Title: Serine/threonine-protein phosphatase (Os02g0820000), Oryza sativa

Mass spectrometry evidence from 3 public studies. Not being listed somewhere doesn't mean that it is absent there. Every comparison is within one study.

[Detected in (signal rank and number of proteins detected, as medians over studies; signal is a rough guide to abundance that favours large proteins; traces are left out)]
shoot (Oryza sativa with Rhizoctonia solani)  rank 2400 of 4300 (1 study)
shoot  rank 2400 of 4300 (1 study)
leaf  rank 5200 of 8200 (2 studies, 3400 to 6900)